== fklB (FKBP-type 22 kDa peptidyl-prolyl cis-trans isomerase), Escherichia coli ==

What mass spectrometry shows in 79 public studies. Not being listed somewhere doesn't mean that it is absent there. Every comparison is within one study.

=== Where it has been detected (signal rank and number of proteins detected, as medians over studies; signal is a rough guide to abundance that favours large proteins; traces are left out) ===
adhered cells [#130 of 1000 (1 study)]
biofilm [#200 of 2100 (2 studies, 130 to 280)]
cultured cells (Escherichia coli with Piromyces finnis) [#200 of 1600 (1 study)]
cultured cells (Escherichia coli with Escherichia phage hildybeyeler) [#260 of 2400 (1 study)]
cultured cells (Escherichia coli with Escherichia virus T7) [#340 of 2700 (1 study)]
cultured cells [#280 of 1600 (69 studies, middle half 190 to 370)]
cultured cells (Escherichia coli with Eggerthella lenta) [#520 of 1300 (1 study)]
SNU-C5 cells (Homo sapiens with Escherichia coli) [#5100 of 9100 (1 study)]

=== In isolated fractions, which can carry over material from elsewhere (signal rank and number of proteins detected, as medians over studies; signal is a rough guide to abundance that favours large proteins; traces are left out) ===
cultured cells, insoluble fraction [#230 of 2000 (2 studies, 200 to 270)]
cultured cells, Tris-soluble fraction [#170 of 830 (1 study)]
cultured cells, soluble fraction [#320 of 2100 (1 study)]
cultured cells, 20S particles [#250 of 1100 (1 study)]
cultured cells, 30S ribosomal particles [#300 of 1000 (1 study)]

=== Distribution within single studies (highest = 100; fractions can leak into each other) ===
fractions of cultured cells: Tris-soluble fraction 100

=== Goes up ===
fur ryhB double deletion vs wild type, anaerobic growth, in Escherichia coli K-12 MG1655 cells grown in MOPS glucose minimal medium: 2.1× (n=3)
90 min outgrowth vs stationary phase (0 min), in Escherichia coli K-12 cells growing in LB: 1.6× (n=2)
EPEC-0 infection (2 h) vs uninfected, in human SNU-C5 colorectal cancer cells: 4.3× (n=2)
EPEC-1 infection (2 h) vs uninfected, in human SNU-C5 colorectal cancer cells: 19× (n=2)
EPEC-2 infection (2 h) vs uninfected, in human SNU-C5 colorectal cancer cells: 15× (n=2)
EPEC-1 TirAA infection (2 h) vs uninfected, in human SNU-C5 colorectal cancer cells: 23× (n=2)

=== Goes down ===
periplasmic hGH production (DsbA signal peptide) vs empty vector, in Escherichia coli W3110 Δrha cells carrying a rhamnose-inducible expression vector, grown in LB: 1.9× (n=3)
periplasmic hGH production (OmpA signal peptide) vs empty vector, in Escherichia coli W3110 Δrha cells carrying a rhamnose-inducible expression vector, grown in LB: 1.8× (n=3)
sdsR deletion vs wild type, in Escherichia coli K-12 MG1655 cells grown in Gutnick minimal medium and nitrogen-starved for 24 h: 2× (n=3)
stationary phase (22 h) vs exponential phase (3 h), in Escherichia coli BLR(DE3) cells grown in Luria Bertani broth: 2.8× (n=5)

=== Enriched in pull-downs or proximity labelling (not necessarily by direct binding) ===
Resc4 pull-down vs column without bait, in soluble lysate of Escherichia coli on Ni-NTA columns: 6.7× (n=2)
DXPS-ABP 1 adduct pull-down vs biotin control, in pull-downs from Escherichia coli MG1655 lysate with immobilized DXPS-ABP 1 adducts: 2.9× (n=3, technical repeats)

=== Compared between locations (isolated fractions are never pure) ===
outer membrane vesicles vs parent whole bacteria, in Escherichia coli cultured cells: 2.9× lower (n=3)